SEMG1 (Semenogelin-1) in Homo sapiens

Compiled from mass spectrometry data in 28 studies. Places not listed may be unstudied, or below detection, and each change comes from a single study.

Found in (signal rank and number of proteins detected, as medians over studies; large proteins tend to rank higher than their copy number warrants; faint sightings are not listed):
  semen — rank 2 of 1300 (2 studies, 1 to 2)
  seminal plasma — rank 2 of 460 (2 studies)
  seminal vesicle — rank 8 of 1800 (1 study)
  sperm — rank 26 of 2200 (4 studies, 3 to 210)
  NBL-S cells — rank 250 of 3900 (1 study)
  bile duct — rank 240 of 880 (1 study)
  prostate — rank 660 of 4700 (2 studies, 37 to 1300)
  blood serum — rank 370 of 1300 (1 study)
  bone marrow plasma cells — rank 640 of 3900 (1 study)
  urine — rank 500 of 1500 (3 studies, 5 to 1100)
  NLF cells — rank 1100 of 3600 (1 study)
  exocrine pancreas parenchyma — rank 890 of 2500 (1 study)
  HGEK-16 gingival keratinocytes — rank 1800 of 3100 (1 study)
  pancreatic stroma — rank 2800 of 5300 (1 study)
  colon goblet cells — rank 3200 of 6800 (1 study)
  THP-1 cells — rank 3700 of 7100 (1 study)
  transplanted colon organoids — rank 3100 of 4700 (1 study)
  SW620 cells — rank 4400 of 7900 (1 study)
  SW480 cells — rank 4700 of 7900 (1 study)
  placenta barrier model — rank 4600 of 7200 (1 study)
  colon organoids — rank 4800 of 7500 (1 study)

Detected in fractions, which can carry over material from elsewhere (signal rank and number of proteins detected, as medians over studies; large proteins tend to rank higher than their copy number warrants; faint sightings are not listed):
  seminal plasma, extracellular vesicles — rank 9 of 2200 (1 study)
  K562 cells, SMA-resistant membranes — rank 48 of 710 (1 study)
  NALM-6 cells, SMA-resistant membranes — rank 83 of 580 (1 study)
  HT-1197 cells, amyloid fraction — rank 210 of 1500 (1 study)
  urine, extracellular vesicles — rank 220 of 1100 (3 studies, 10 to 240)
  RT4 cells, amyloid fraction — rank 250 of 1300 (1 study)
  colorectal cancer organoids, culture medium — rank 480 of 3700 (1 study)

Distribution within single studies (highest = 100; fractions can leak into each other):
  NBL-S cells 100, NLF cells 47